# dxs (1-deoxy-D-xylulose-5-phosphate synthase), Clostridioides difficile [Q18B68]

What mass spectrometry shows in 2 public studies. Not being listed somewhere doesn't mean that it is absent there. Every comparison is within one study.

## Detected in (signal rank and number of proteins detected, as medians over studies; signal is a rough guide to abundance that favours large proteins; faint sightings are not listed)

spores  #270 of 1100 (1 study)
cultured cells (Clostridioides difficile with Agathobacter rectalis)  #1000 of 1700 (1 study)
cultured cells  #1100 of 1900 (1 study)